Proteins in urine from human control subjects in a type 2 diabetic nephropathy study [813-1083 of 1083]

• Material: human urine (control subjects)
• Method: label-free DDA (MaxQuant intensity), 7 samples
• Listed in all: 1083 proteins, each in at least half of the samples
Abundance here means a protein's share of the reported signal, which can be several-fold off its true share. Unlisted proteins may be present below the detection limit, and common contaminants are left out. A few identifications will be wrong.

813. AHNAK2 (Protein AHNAK2): 9 ppm, detected in 6 of 7
814. CXCL12 (Stromal cell-derived factor 1): 8.9 ppm, detected in 4 of 7
815. LCP1 (Plastin-2): 8.9 ppm
816. MASP1 (Mannan-binding lectin serine protease 1): 8.9 ppm
817. FUCA1 (Tissue alpha-L-fucosidase): 8.7 ppm, detected in 6 of 7
818. DNM2 (Dynamin-2): 8.7 ppm, detected in 5 of 7
819. S100A4 (Protein S100-A4): 8.7 ppm, detected in 5 of 7
820. TPD52L2 (Tumor protein D54): 8.7 ppm, detected in 6 of 7
821. EPHA1 (Ephrin type-A receptor 1): 8.6 ppm, detected in 6 of 7
822. HPN (Serine protease hepsin): 8.6 ppm, detected in 5 of 7
823. MUC5B (Mucin-5B): 8.5 ppm, detected in 5 of 7
824. ECM1 (Extracellular matrix protein 1): 8.5 ppm
825. NECTIN3 (Nectin-3): 8.5 ppm
826. LGALS3 (Galectin-3): 8.4 ppm, detected in 5 of 7
827. CA2 (Carbonic anhydrase 2): 8.3 ppm, detected in 4 of 7
828. ACTN4 (Alpha-actinin-4): 8.2 ppm, detected in 5 of 7
829. RAB7A (Ras-related protein Rab-7a): 8.2 ppm, detected in 6 of 7
830. SLC8A2 (Sodium/calcium exchanger 2): 8.1 ppm
831. F10 (Coagulation factor X): 8 ppm, detected in 5 of 7
832. DMBT1 (Scavenger receptor cysteine-rich domain-containing protein DMBT1): 8 ppm
833. NFASC (Neurofascin): 8 ppm
834. AMPH (Amphiphysin): 8 ppm, detected in 6 of 7
835. MUC6 (Mucin-6): 7.9 ppm
836. MT2A/MT1M/MT1E/… (Metallothionein-2): 7.9 ppm, detected in 4 of 7
837. PCDH19 (Protocadherin-19): 7.9 ppm, detected in 4 of 7
838. MANSC1 (MANSC domain-containing protein 1): 7.9 ppm, detected in 5 of 7
839. GLA (Alpha-galactosidase A): 7.9 ppm, detected in 6 of 7
840. CRELD1 (Protein disulfide isomerase CRELD1): 7.9 ppm, detected in 5 of 7
841. STOM (Stomatin): 7.9 ppm, detected in 5 of 7
842. GHR (Growth hormone receptor): 7.8 ppm, detected in 6 of 7
843. QDPR (Dihydropteridine reductase): 7.8 ppm, detected in 5 of 7
844. ADGRE5 (Adhesion G protein-coupled receptor E5): 7.8 ppm, detected in 5 of 7
845. ANXA3 (Annexin A3): 7.7 ppm, detected in 5 of 7
846. ACTN1 (Alpha-actinin-1): 7.7 ppm, detected in 6 of 7
847. MOCS2 (Molybdopterin synthase sulfur carrier subunit): 7.6 ppm, detected in 4 of 7
848. TGM4 (Protein-glutamine gamma-glutamyltransferase 4): 7.6 ppm, detected in 6 of 7
849. ENPP4 (Bis(5'-adenosyl)-triphosphatase ENPP4): 7.5 ppm, detected in 4 of 7
850. NENF (Neudesin): 7.4 ppm, detected in 4 of 7
851. HPD (4-hydroxyphenylpyruvate dioxygenase): 7.4 ppm, detected in 6 of 7
852. FABP4 (Fatty acid-binding protein, adipocyte): 7.4 ppm, detected in 5 of 7
853. MDH1 (Malate dehydrogenase, cytoplasmic): 7.4 ppm, detected in 6 of 7
854. OIT3 (Oncoprotein-induced transcript 3 protein): 7.3 ppm, detected in 6 of 7
855. LRRC15 (Leucine-rich repeat-containing protein 15): 7.3 ppm, detected in 4 of 7
856. C8B (Complement component C8 beta chain): 7.2 ppm
857. OAF (Out at first protein homolog): 7.2 ppm, detected in 4 of 7
858. FMOD (Fibromodulin): 7.1 ppm, detected in 6 of 7
859. PLEC (Plectin): 7.1 ppm, detected in 5 of 7
860. ADM (Pro-adrenomedullin): 7.1 ppm, detected in 6 of 7
861. TMEM25 (Transmembrane protein 25): 7 ppm, detected in 6 of 7
862. MYL6 (Myosin light polypeptide 6): 7 ppm, detected in 6 of 7
863. PKM (Pyruvate kinase PKM): 6.9 ppm, detected in 4 of 7
864. APOB (Apolipoprotein B-100): 6.8 ppm
865. FGFR3 (Fibroblast growth factor receptor 3): 6.8 ppm, detected in 5 of 7
866. IGHV3-33 (Immunoglobulin heavy variable 3-33): 6.7 ppm, detected in 5 of 7
867. FUCA2 (Plasma alpha-L-fucosidase): 6.7 ppm, detected in 5 of 7
868. TARDBP (TAR DNA-binding protein 43): 6.7 ppm, detected in 5 of 7
869. SLC3A2 (Amino acid transporter heavy chain SLC3A2): 6.7 ppm, detected in 5 of 7
870. TMEM106B (Transmembrane protein 106B): 6.7 ppm
871. PGRMC1 (Membrane-associated progesterone receptor component 1): 6.7 ppm, detected in 6 of 7
872. ELANE (Neutrophil elastase): 6.6 ppm, detected in 6 of 7
873. TSG101 (Tumor susceptibility gene 101 protein): 6.5 ppm, detected in 5 of 7
874. CD163 (Scavenger receptor cysteine-rich type 1 protein M130): 6.5 ppm, detected in 4 of 7
875. IGFBP5 (Insulin-like growth factor-binding protein 5): 6.4 ppm, detected in 5 of 7
876. GCHFR (GTP cyclohydrolase 1 feedback regulatory protein): 6.4 ppm, detected in 5 of 7
877. IGHA2 (Immunoglobulin heavy constant alpha 2): 6.4 ppm, detected in 6 of 7
878. FZD1 (Frizzled-1): 6.4 ppm, detected in 6 of 7
879. GP1BA (Platelet glycoprotein Ib alpha chain): 6.4 ppm, detected in 5 of 7
880. ATP6AP2 (Renin receptor): 6.3 ppm, detected in 5 of 7
881. CAT (Catalase): 6.2 ppm, detected in 6 of 7
882. ADGRB2 (Adhesion G protein-coupled receptor B2): 6.2 ppm
883. ALDH2 (Aldehyde dehydrogenase, mitochondrial): 6.2 ppm, detected in 5 of 7
884. OTOF (Otoferlin): 6.2 ppm, detected in 6 of 7
885. COL5A2 (Collagen alpha-2(V) chain): 6.2 ppm, detected in 4 of 7
886. BROX (BRO1 domain-containing protein BROX): 6.1 ppm, detected in 4 of 7
887. SPOCK2 (Testican-2): 6.1 ppm, detected in 6 of 7
888. PGC (Gastricsin): 6.1 ppm, detected in 6 of 7
889. IGF2 (Insulin-like growth factor 2): 6.1 ppm
890. TGFBR3 (Transforming growth factor beta receptor type 3): 6.1 ppm
891. CRK (Adapter molecule crk): 6 ppm, detected in 6 of 7
892. HSP90B1 (Endoplasmin): 6 ppm, detected in 6 of 7
893. ALPI (Intestinal-type alkaline phosphatase): 5.9 ppm, detected in 5 of 7
894. HSP90AA1 (Heat shock protein HSP 90-alpha): 5.9 ppm, detected in 6 of 7
895. GLOD4 (Glyoxalase domain-containing protein 4): 5.9 ppm, detected in 5 of 7
896. PROS1 (Vitamin K-dependent protein S): 5.9 ppm, detected in 6 of 7
897. CCT3 (T-complex protein 1 subunit gamma): 5.8 ppm, detected in 5 of 7
898. VIM (Vimentin): 5.8 ppm, detected in 5 of 7
899. CSF1R (Macrophage colony-stimulating factor 1 receptor): 5.7 ppm, detected in 6 of 7
900. COL3A1 (Collagen alpha-1(III) chain): 5.7 ppm, detected in 6 of 7
901. MINPP1 (Multiple inositol polyphosphate phosphatase 1): 5.7 ppm, detected in 4 of 7
902. ALDH1A3/ALDH1A2 (Retinaldehyde dehydrogenase 3): 5.6 ppm, detected in 4 of 7
903. IGLL5/IGLC1 (Immunoglobulin lambda-like polypeptide 5): 5.6 ppm, detected in 4 of 7
904. FETUB (Fetuin-B): 5.5 ppm, detected in 5 of 7
905. GSTM3 (Glutathione S-transferase Mu 3): 5.5 ppm, detected in 4 of 7
906. DDC (Aromatic-L-amino-acid decarboxylase): 5.5 ppm, detected in 4 of 7
907. CD99 (CD99 antigen): 5.5 ppm, detected in 5 of 7
908. PCDH7 (Protocadherin-7): 5.4 ppm, detected in 4 of 7
909. MMP2 (72 kDa type IV collagenase): 5.4 ppm, detected in 5 of 7
910. SCIN (Scinderin): 5.4 ppm, detected in 4 of 7
911. MFAP5 (Microfibrillar-associated protein 5): 5.4 ppm, detected in 6 of 7
912. LTBR (Tumor necrosis factor receptor superfamily member 3): 5.4 ppm, detected in 4 of 7
913. LBP (Lipopolysaccharide-binding protein): 5.3 ppm
914. TKFC (Triokinase/FMN cyclase): 5.2 ppm, detected in 6 of 7
915. PTGR1 (Prostaglandin reductase 1): 5.2 ppm, detected in 5 of 7
916. CHI3L1 (Chitinase-3-like protein 1): 5.2 ppm, detected in 5 of 7
917. LAMA2 (Laminin subunit alpha-2): 5.2 ppm, detected in 6 of 7
918. IL1RN (Interleukin-1 receptor antagonist protein): 5.2 ppm, detected in 4 of 7
919. FREM2 (FRAS1-related extracellular matrix protein 2): 5.1 ppm, detected in 4 of 7
920. IGLV1-40 (Immunoglobulin lambda variable 1-40): 5.1 ppm, detected in 4 of 7
921. GGCT (Gamma-glutamylcyclotransferase): 5 ppm, detected in 4 of 7
922. PAM (Peptidyl-glycine alpha-amidating monooxygenase): 5 ppm, detected in 5 of 7
923. ADIRF (Adipogenesis regulatory factor): 4.9 ppm, detected in 6 of 7
924. RARRES1 (Retinoic acid receptor responder protein 1): 4.9 ppm, detected in 6 of 7
925. UNC79 (Protein unc-79 homolog): 4.9 ppm, detected in 5 of 7
926. RAB14 (Ras-related protein Rab-14): 4.8 ppm, detected in 6 of 7
927. RAD23B (UV excision repair protein RAD23 homolog B): 4.8 ppm, detected in 6 of 7
928. IGHV1-69 (Immunoglobulin heavy variable 1-69): 4.8 ppm, detected in 5 of 7
929. APOC3 (Apolipoprotein C-III): 4.8 ppm, detected in 5 of 7
930. IGHV3-30 (Immunoglobulin heavy variable 3-30): 4.6 ppm, detected in 4 of 7
931. NRP1 (Neuropilin-1): 4.6 ppm, detected in 6 of 7
932. HEBP2 (Heme-binding protein 2): 4.6 ppm, detected in 5 of 7
933. PNP (Purine nucleoside phosphorylase): 4.6 ppm, detected in 5 of 7
934. ITIH5 (Inter-alpha-trypsin inhibitor heavy chain H5): 4.6 ppm, detected in 6 of 7
935. IGHV3OR15-7 (Immunoglobulin heavy variable 3/OR15-7 (pseudogene)): 4.6 ppm, detected in 4 of 7
936. SEMG2 (Semenogelin-2): 4.6 ppm, detected in 6 of 7
937. EPS8 (Epidermal growth factor receptor kinase substrate 8): 4.5 ppm, detected in 5 of 7
938. LTA4H (Leukotriene A-4 hydrolase): 4.5 ppm, detected in 6 of 7
939. TGFBI (Transforming growth factor-beta-induced protein ig-h3): 4.5 ppm, detected in 6 of 7
940. CHMP4B (Charged multivesicular body protein 4b): 4.4 ppm, detected in 6 of 7
941. HNRNPA2B1 (Heterogeneous nuclear ribonucleoproteins A2/B1): 4.4 ppm, detected in 4 of 7
942. RNASE6 (Ribonuclease K6): 4.4 ppm, detected in 5 of 7
943. FCN2 (Ficolin-2): 4.3 ppm, detected in 5 of 7
944. CA12 (Carbonic anhydrase 12): 4.3 ppm, detected in 4 of 7
945. FDX1 (Adrenodoxin, mitochondrial): 4.2 ppm, detected in 5 of 7
946. MB (Myoglobin): 4.2 ppm, detected in 5 of 7
947. DCXR (L-xylulose reductase): 4.2 ppm, detected in 4 of 7
948. C16orf89 (UPF0764 protein C16orf89): 4.2 ppm, detected in 6 of 7
949. C8A (Complement component C8 alpha chain): 4.2 ppm, detected in 5 of 7
950. IGFBP1 (Insulin-like growth factor-binding protein 1): 4.1 ppm, detected in 4 of 7
951. LILRA5 (Leukocyte immunoglobulin-like receptor subfamily A member 5): 4.1 ppm, detected in 5 of 7
952. CD34 (Hematopoietic progenitor cell antigen CD34): 4 ppm, detected in 6 of 7
953. LDLR (Low-density lipoprotein receptor): 4 ppm, detected in 4 of 7
954. IFNAR1 (Interferon alpha/beta receptor 1): 4 ppm, detected in 4 of 7
955. JAM2 (Junctional adhesion molecule B): 3.9 ppm
956. IGKV2-40/IGKV2D-40 (Immunoglobulin kappa variable 2-40): 3.9 ppm, detected in 5 of 7
957. PEAR1 (Platelet endothelial aggregation receptor 1): 3.9 ppm, detected in 4 of 7
958. ATP1B1 (Sodium/potassium-transporting ATPase subunit beta-1): 3.9 ppm, detected in 4 of 7
959. DNAH3 (Dynein axonemal heavy chain 3): 3.9 ppm, detected in 4 of 7
960. A0A087WTK4: 3.9 ppm, detected in 5 of 7
961. FGFBP2 (Fibroblast growth factor-binding protein 2): 3.9 ppm, detected in 4 of 7
962. PLS3 (Plastin-3): 3.9 ppm, detected in 4 of 7
963. TPST2 (Protein-tyrosine sulfotransferase 2): 3.9 ppm, detected in 6 of 7
964. PLIN1 (Perilipin-1): 3.8 ppm, detected in 5 of 7
965. TLN1 (Talin-1): 3.8 ppm, detected in 6 of 7
966. NACA (Nascent polypeptide-associated complex subunit alpha): 3.8 ppm, detected in 4 of 7
967. IGFBP6 (Insulin-like growth factor-binding protein 6): 3.7 ppm, detected in 5 of 7
968. PPT2 (Lysosomal thioesterase PPT2): 3.7 ppm, detected in 5 of 7
969. GPA33 (Cell surface A33 antigen): 3.7 ppm, detected in 4 of 7
970. H2BC13/H2BC14/H2BC15/… (Histone H2B type 1-L): 3.7 ppm, detected in 4 of 7
971. IGLV4-69 (Immunoglobulin lambda variable 4-69): 3.7 ppm, detected in 4 of 7
972. TRHDE (Thyrotropin-releasing hormone-degrading ectoenzyme): 3.7 ppm, detected in 5 of 7
973. CRYM (Ketimine reductase mu-crystallin): 3.6 ppm, detected in 4 of 7
974. APOC1 (Apolipoprotein C-I): 3.6 ppm, detected in 5 of 7
975. RNH1 (Ribonuclease inhibitor): 3.6 ppm, detected in 4 of 7
976. IGF2R (Cation-independent mannose-6-phosphate receptor): 3.6 ppm, detected in 4 of 7
977. F13B (Coagulation factor XIII B chain): 3.6 ppm, detected in 5 of 7
978. GNB2/GNB4 (Guanine nucleotide-binding protein G(I)/G(S)/G(T) subunit beta-2): 3.5 ppm, detected in 5 of 7
979. PDLIM5 (PDZ and LIM domain protein 5): 3.5 ppm, detected in 4 of 7
980. EPDR1 (Mammalian ependymin-related protein 1): 3.5 ppm, detected in 4 of 7
981. CANX (Calnexin): 3.5 ppm, detected in 5 of 7
982. RAP1B/RAP1BL (Ras-related protein Rap-1b): 3.5 ppm, detected in 5 of 7
983. CFHR3 (Complement factor H-related protein 3): 3.4 ppm, detected in 5 of 7
984. IGLV1-51 (Immunoglobulin lambda variable 1-51): 3.4 ppm, detected in 4 of 7
985. F7 (Coagulation factor VII): 3.3 ppm, detected in 5 of 7
986. OGFOD3 (2-oxoglutarate and iron-dependent oxygenase domain-containing protein 3): 3.3 ppm, detected in 4 of 7
987. ALPL (Alkaline phosphatase, tissue-nonspecific isozyme): 3.2 ppm, detected in 5 of 7
988. LSR (Lipolysis-stimulated lipoprotein receptor): 3.2 ppm, detected in 6 of 7
989. PLA2G15 (Lysosomal phospholipase A and acyltransferase): 3.1 ppm, detected in 5 of 7
990. CPN1 (Carboxypeptidase N catalytic chain): 3.1 ppm, detected in 6 of 7
991. CAPG (Macrophage-capping protein): 3.1 ppm, detected in 4 of 7
992. SCNN1G (Epithelial sodium channel subunit gamma): 3.1 ppm, detected in 6 of 7
993. OGN (Mimecan): 3.1 ppm, detected in 6 of 7
994. ADAMTS2 (A disintegrin and metalloproteinase with thrombospondin motifs 2): 3.1 ppm, detected in 4 of 7
995. YWHAZ (14-3-3 protein zeta/delta): 3.1 ppm, detected in 5 of 7
996. LFNG (Beta-1,3-N-acetylglucosaminyltransferase lunatic fringe): 3.1 ppm, detected in 4 of 7
997. AKR1B1 (Aldo-keto reductase family 1 member B1): 3.1 ppm, detected in 4 of 7
998. IGHV3-7 (Immunoglobulin heavy variable 3-7): 3 ppm, detected in 4 of 7
999. PXDN (Peroxidasin homolog): 3 ppm, detected in 6 of 7
1000. SEMG1 (Semenogelin-1): 3 ppm, detected in 5 of 7
1001. CRYZ (Quinone oxidoreductase): 2.9 ppm, detected in 6 of 7
1002. NPR1 (Atrial natriuretic peptide receptor 1): 2.9 ppm, detected in 5 of 7
1003. SUMO3/SUMO4 (Small ubiquitin-related modifier 3): 2.9 ppm, detected in 5 of 7
1004. IGHV4-39 (Immunoglobulin heavy variable 4-39): 2.9 ppm, detected in 5 of 7
1005. LRP12 (Low-density lipoprotein receptor-related protein 12): 2.8 ppm, detected in 6 of 7
1006. CDH23 (Cadherin-23): 2.8 ppm
1007. C4BPA (C4b-binding protein alpha chain): 2.8 ppm, detected in 4 of 7
1008. FAM151A (Protein FAM151A): 2.7 ppm, detected in 4 of 7
1009. OSMR (Oncostatin-M-specific receptor subunit beta): 2.7 ppm, detected in 5 of 7
1010. SLITRK1 (SLIT and NTRK-like protein 1): 2.7 ppm, detected in 4 of 7
1011. KHK (Ketohexokinase): 2.7 ppm, detected in 4 of 7
1012. PCDHGC5 (Protocadherin gamma-C5): 2.6 ppm, detected in 4 of 7
1013. CD163L1 (Scavenger receptor cysteine-rich type 1 protein M160): 2.6 ppm, detected in 4 of 7
1014. SLC2A2 (Solute carrier family 2, facilitated glucose transporter member 2): 2.5 ppm, detected in 4 of 7
1015. SERPINB13 (Serpin B13): 2.5 ppm, detected in 4 of 7
1016. PTPRM (Receptor-type tyrosine-protein phosphatase mu): 2.5 ppm, detected in 4 of 7
1017. IGFBP4 (Insulin-like growth factor-binding protein 4): 2.5 ppm, detected in 6 of 7
1018. MEP1A (Meprin A subunit alpha): 2.5 ppm, detected in 4 of 7
1019. EGFR (Epidermal growth factor receptor): 2.4 ppm, detected in 5 of 7
1020. F9 (Coagulation factor IX): 2.4 ppm, detected in 4 of 7
1021. DDT/DDTL (D-dopachrome decarboxylase): 2.3 ppm, detected in 4 of 7
1022. MYH9 (Myosin-9): 2.3 ppm, detected in 4 of 7
1023. MDH2 (Malate dehydrogenase, mitochondrial): 2.3 ppm, detected in 5 of 7
1024. EHD4 (EH domain-containing protein 4): 2.3 ppm, detected in 5 of 7
1025. IGHV4-34 (Immunoglobulin heavy variable 4-34): 2.2 ppm, detected in 4 of 7
1026. RAB6A/RAB6B (Ras-related protein Rab-6A): 2.2 ppm, detected in 4 of 7
1027. YWHAG (14-3-3 protein gamma): 2.2 ppm, detected in 4 of 7
1028. TKT (Transketolase): 2.1 ppm, detected in 5 of 7
1029. LRRFIP1 (Leucine-rich repeat flightless-interacting protein 1): 2.1 ppm, detected in 4 of 7
1030. DPH3 (Diphthamide biosynthesis protein 3): 2.1 ppm, detected in 4 of 7
1031. STAB2 (Stabilin-2): 2.1 ppm, detected in 4 of 7
1032. KRT8 (Keratin, type II cytoskeletal 8): 2.1 ppm, detected in 5 of 7
1033. C11orf52 (Uncharacterized protein C11orf52): 2.1 ppm, detected in 5 of 7
1034. CLIC1 (Chloride intracellular channel protein 1): 2.1 ppm, detected in 4 of 7
1035. MYO1C (Unconventional myosin-Ic): 2.1 ppm, detected in 5 of 7
1036. MMP7 (Matrilysin): 2.1 ppm, detected in 4 of 7
1037. KIAA1549 (UPF0606 protein KIAA1549): 2 ppm, detected in 6 of 7
1038. MME (Neprilysin): 2 ppm, detected in 5 of 7
1039. PPL (Periplakin): 2 ppm, detected in 5 of 7
1040. CKB (Creatine kinase B-type): 2 ppm, detected in 4 of 7
1041. FAM234A (Protein FAM234A): 2 ppm, detected in 4 of 7
1042. LPL (Lipoprotein lipase): 2 ppm, detected in 5 of 7
1043. FGFR4 (Fibroblast growth factor receptor 4): 2 ppm, detected in 5 of 7
1044. B4GALT1 (Beta-1,4-galactosyltransferase 1): 2 ppm, detected in 5 of 7
1045. CHIT1 (Chitotriosidase-1): 1.9 ppm, detected in 4 of 7
1046. SPARC (SPARC): 1.9 ppm, detected in 4 of 7
1047. B4GAT1 (Beta-1,4-glucuronyltransferase 1): 1.9 ppm, detected in 4 of 7
1048. TINAG (Tubulointerstitial nephritis antigen): 1.9 ppm, detected in 5 of 7
1049. ATP6V1H (V-type proton ATPase subunit H): 1.8 ppm, detected in 4 of 7
1050. ADAM8 (Disintegrin and metalloproteinase domain-containing protein 8): 1.8 ppm, detected in 4 of 7
1051. ANXA4 (Annexin A4): 1.7 ppm, detected in 4 of 7
1052. RNASE3 (Eosinophil cationic protein): 1.7 ppm, detected in 4 of 7
1053. IGKV3-7 (Probable non-functional immunoglobulin kappa variable 3-7): 1.7 ppm, detected in 5 of 7
1054. HABP2 (Factor VII-activating protease): 1.7 ppm, detected in 4 of 7
1055. SLC12A1 (Solute carrier family 12 member 1): 1.7 ppm, detected in 4 of 7
1056. GPLD1 (Phosphatidylinositol-glycan-specific phospholipase D): 1.7 ppm, detected in 5 of 7
1057. SARG (Specifically androgen-regulated gene protein): 1.6 ppm, detected in 4 of 7
1058. ANGPTL3 (Angiopoietin-related protein 3): 1.6 ppm, detected in 5 of 7
1059. BPIFB2 (BPI fold-containing family B member 2): 1.6 ppm, detected in 4 of 7
1060. CLEC9A (C-type lectin domain family 9 member A): 1.6 ppm, detected in 4 of 7
1061. TCN2 (Transcobalamin-2): 1.5 ppm, detected in 4 of 7
1062. FAH (Fumarylacetoacetase): 1.4 ppm, detected in 5 of 7
1063. BCHE (Cholinesterase): 1.4 ppm, detected in 4 of 7
1064. TAGLN2 (Transgelin-2): 1.4 ppm, detected in 5 of 7
1065. ITIH3 (Inter-alpha-trypsin inhibitor heavy chain H3): 1.4 ppm, detected in 5 of 7
1066. CA3 (Carbonic anhydrase 3): 1.4 ppm, detected in 5 of 7
1067. SLC12A3 (Solute carrier family 12 member 3): 1.3 ppm, detected in 4 of 7
1068. RAB11B/RAB11A (Ras-related protein Rab-11B): 1.3 ppm, detected in 4 of 7
1069. CAPZB (F-actin-capping protein subunit beta): 1.3 ppm, detected in 4 of 7
1070. SHBG (Sex hormone-binding globulin): 1.2 ppm, detected in 4 of 7
1071. SNAP23 (Synaptosomal-associated protein 23): 1.2 ppm, detected in 4 of 7
1072. LIFR (Leukemia inhibitory factor receptor): 1.2 ppm, detected in 4 of 7
1073. GRB2 (Growth factor receptor-bound protein 2): 1.2 ppm, detected in 4 of 7
1074. CCL15 (C-C motif chemokine 15): 1.2 ppm, detected in 4 of 7
1075. DNPH1 (5-hydroxymethyl-dUMP N-hydrolase): 1.1 ppm, detected in 4 of 7
1076. IQGAP1 (Ras GTPase-activating-like protein IQGAP1): 1.1 ppm, detected in 4 of 7
1077. LRP11 (Low-density lipoprotein receptor-related protein 11): 1.1 ppm, detected in 5 of 7
1078. IL6R (Interleukin-6 receptor subunit alpha): 0.95 ppm, detected in 4 of 7
1079. PILRA (Paired immunoglobulin-like type 2 receptor alpha): 0.84 ppm, detected in 4 of 7
1080. FGL1 (Fibrinogen-like protein 1): 0.83 ppm, detected in 4 of 7
1081. FGL2 (Fibroleukin): 0.79 ppm, detected in 5 of 7
1082. GNG12 (Guanine nucleotide-binding protein G(I)/G(S)/G(O) subunit gamma-12): 0.62 ppm, detected in 4 of 7
1083. ALDH1L1 (Cytosolic 10-formyltetrahydrofolate dehydrogenase): 0.55 ppm, detected in 4 of 7